## Tc00.1047053509153.120 (Medium-chain specific acyl-CoA dehydrogenase, mitochondrial) in Trypanosoma cruzi

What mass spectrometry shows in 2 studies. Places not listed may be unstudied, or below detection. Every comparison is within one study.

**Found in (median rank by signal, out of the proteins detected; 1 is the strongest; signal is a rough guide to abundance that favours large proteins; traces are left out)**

- cultured cells (Trypanosoma cruzi with Rattus norvegicus) | #590 of 3100 (1 study)
- cultured cells | #850 of 3200 (1 study)
- amastigotes | #1100 of 4700 (1 study)
- trypomastigotes | #1200 of 3400 (1 study)
- epimastigotes | #2100 of 7500 (1 study)

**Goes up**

- metacyclic trypomastigotes vs epimastigotes — Trypanosoma cruzi Sylvio X10 metacyclic trypomastigotes purified from culture vs Trypanosoma cruzi Sylvio X10 epimastigotes from axenic culture — 2-fold (n=4)
- amastigotes vs epimastigotes — Trypanosoma cruzi Sylvio X10 amastigotes purified from infected H9-C2 cardiomyocyte cultures vs Trypanosoma cruzi Sylvio X10 epimastigotes from axenic culture — 1.5-fold (n=4)